**Sus scrofa Chymotrypsin-like elastase family member 2A (CELA2A)**

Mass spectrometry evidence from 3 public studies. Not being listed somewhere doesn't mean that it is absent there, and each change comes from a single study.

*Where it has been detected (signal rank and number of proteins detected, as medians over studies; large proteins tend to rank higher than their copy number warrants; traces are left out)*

• pancreas | #230 of 6900 (1 study)
• proximal colon | #490 of 3500 (1 study)
• distal colon | #1500 of 3200 (1 study)
• anterior pituitary cells | #2300 of 6400 (1 study)
• cecum | #1700 of 3500 (1 study)